Lipid species in first-day stool of extremely and very preterm infants [1-137 of 275]

First-day stool from extremely and very low birthweight preterm infants was analysed with the flow-injection lipid panel of a targeted kit. These infants belong to the group not classed as receiving repeated antibiotic courses. Stool at this age is mostly meconium, which builds up in the fetal gut from swallowed amniotic fluid, shed cells and secretions. Flow injection does not separate isomers, so triglycerides are named by one fatty acid plus the summed composition of the other two.

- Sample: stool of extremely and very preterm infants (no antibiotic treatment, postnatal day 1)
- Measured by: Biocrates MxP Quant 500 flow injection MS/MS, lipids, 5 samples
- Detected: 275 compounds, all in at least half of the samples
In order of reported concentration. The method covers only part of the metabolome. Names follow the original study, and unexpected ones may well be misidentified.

- Cer 18:1;O2/24:1
- Cer 18:1;O2/20:0;O
- Cer 18:1;O2/16:0
- HexCer 18:1;O2/24:1
- Cer 18:1;O2/24:0
- Cer 18:1;O2/22:0
- CE 18:1
- Cer 18:1;O2/25:0
- CE 18:2
- Cer 18:1;O2/23:0
- HexCer 18:1;O2/22:0
- PC 32:0
- Cer 18:1;O2/18:0
- Cer 18:1;O2/20:0
- Cer 18:1;O2/18:0;O
- CE 20:0
- Cer 18:1;O2/26:0
- TG 16:0_34:1
- HexCer 18:1;O2/23:0
- CE 20:4
- TG 18:1_34:1
- CE 16:0
- Cer 18:2;O2/24:1
- Hex3Cer 18:1;O2/16:0
- HexCer 18:1;O2/16:0
- CE 22:6
- PC 34:1
- CE 16:1
- TG 16:0_36:2
- PC 36:1
- Cer 16:1;O2/22:0
- Cer 18:2;O2/24:0
- TG 18:1_34:2
- HexCer 18:1;O2/24:0
- CE 20:1
- Cer 18:2;O2/22:0
- TG 22:6_34:1
- Cer 18:2;O2/16:0
- Cer 18:0;O2/24:0
- Cer 18:2;O2/18:0
- PC 30:0
- TG 18:1_32:0
- Cer 18:0;O2/24:1
- Hex3Cer 18:1;O2/24:1
- Cer 16:1;O2/20:0
- TG 20:4_36:2
- HexCer 18:1;O2/20:0
- TG 16:0_32:0
- Cer 18:0;O2/22:0
- TG 18:1_32:1
- CE 15:0
- Cer 18:2;O2/20:0
- TG 16:0_34:2
- TG 18:1_36:3
- Cer 18:0;O2/18:0;O
- LPC 16:0
- TG 18:2_34:1
- Hex2Cer 18:1;O2/16:0
- TG 16:0_36:3
- TG 20:4_34:1
- TG 16:1_34:1
- CE 20:3
- TG 18:0_36:3
- TG 18:2_36:2
- TG 22:6_34:2
- PC 36:2
- HexCer 18:1;O2/26:1
- TG 20:4_34:0
- HexCer 18:2;O2/22:0
- TG 18:0_34:2
- CE 18:0
- TG 20:4_36:4
- CE 17:0
- TG 16:0_32:1
- Cer 18:1;O2/18:1
- Cer 18:1;O2/14:0
- Cer 16:1;O2/18:0
- TG 18:2_36:1
- PC 38:3
- Cer 18:1;O2/26:1
- Hex2Cer 18:1;O2/18:0
- TG 16:1_36:2
- CE 20:5
- TG 22:6_32:0
- HexCer 18:1;O2/26:0
- Cer 16:1;O2/24:0
- TG 20:4_34:2
- LPC 18:0
- CE 14:0
- Hex2Cer 18:1;O2/24:1
- TG 20:4_32:0
- TG 18:2_34:2
- CE 18:3
- HexCer 18:2;O2/24:0
- TG 18:1_36:4
- PC 34:2
- TG 16:0_40:7
- TG 18:2_34:0
- TG 20:4_36:3
- Hex2Cer 18:1;O2/24:0
- TG 18:0_36:4
- Hex3Cer 18:1;O2/22:0
- TG 16:0_36:4
- TG 18:0_32:0
- TG 18:1_33:1
- TG 18:0_38:6
- TG 16:0_38:4
- Cer 18:2;O2/23:0
- Hex2Cer 18:1;O2/22:0
- TG 16:0_33:1
- PC 38:4
- TG 16:0_40:8
- TG 16:1_32:1
- TG 20:3_34:1
- TG 16:0_38:5
- CE 17:1
- HexCer 18:1;O2/18:1
- TG 18:1_38:5
- TG 16:0_35:2
- TG 18:2_32:0
- TG 16:0_35:1
- TG 16:0_38:6
- PC O-32:1
- Hex3Cer 18:1;O2/18:0
- TG 18:2_36:3
- PC 32:1
- Cer 16:1;O2/23:0
- TG 16:1_36:1
- TG 18:1_38:6
- PC O-34:1
- TG 18:0_32:1
- TG 16:0_40:6
- CE 22:5
- HexCer 18:1;O2/18:0
- TG 16:1_33:1
- DG 18:1_18:2
- Hex2Cer 18:1;O2/20:0

Ceramides and hexosylceramides, mostly with long or very long acyl chains, together with cholesteryl esters, lead the list. Phosphatidylcholines and triglycerides are present but mostly rank lower.